Title: Scn7a Sodium channel protein type 7 subunit alpha in Rattus norvegicus

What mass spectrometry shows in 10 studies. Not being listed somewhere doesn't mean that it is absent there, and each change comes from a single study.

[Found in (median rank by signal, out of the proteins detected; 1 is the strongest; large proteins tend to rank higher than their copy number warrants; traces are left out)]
* neurointermediate lobe of pituitary — #260 of 7400 (2 studies, 220 to 310)
* right atrium — #1700 of 5700 (1 study)
* trigeminal ganglion — #1700 of 4800 (1 study)
* left atrium — #1900 of 5600 (1 study)
* cerebellum molecular layer — #1800 of 5100 (1 study)
* left ventricle — #2600 of 5400 (1 study)
* heart — #2600 of 4600 (3 studies, 1500 to 2600)
* submandibular gland — #2700 of 4700 (1 study)
* right ventricle — #2900 of 5300 (1 study)

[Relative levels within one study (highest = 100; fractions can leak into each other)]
* right atrium 100, left atrium 95, left ventricle 51, right ventricle 34

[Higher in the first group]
* NHE6 knockout vs wild type — hippocampus of young (1.5-month-old) male rats — 2.2x (n=7)
* NHE6 knockout vs wild type — hippocampus of 8.5-month-old male rats — 3.3x (n=7)

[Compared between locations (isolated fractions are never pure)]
* left atrium vs left ventricle — heart tissue of rats — 1.9x higher (n=3)
* right atrium vs right ventricle — heart tissue of rats — 2.9x higher (n=3)